**NP_001230582.1, small nuclear ribonucleoprotein Sm D2, Sus scrofa**

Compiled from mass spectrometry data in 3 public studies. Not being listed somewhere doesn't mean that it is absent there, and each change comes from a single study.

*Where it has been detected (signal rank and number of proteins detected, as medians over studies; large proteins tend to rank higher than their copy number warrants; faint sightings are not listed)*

* muscle satellite cells; rank 380 of 2700 (1 study)
* heart; rank 970 of 1700 (1 study)
* skeletal muscle (thigh); rank 990 of 1700 (1 study)
* skeletal muscle; rank 1000 of 1800 (2 studies, 920 to 1100)
* skeletal muscle (upper arm); rank 980 of 1600 (1 study)

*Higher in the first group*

* skeletal muscle of domestic pigs | DMD exon 52 deletion vs wild type, younger than 1 week | 1.7x (n=4)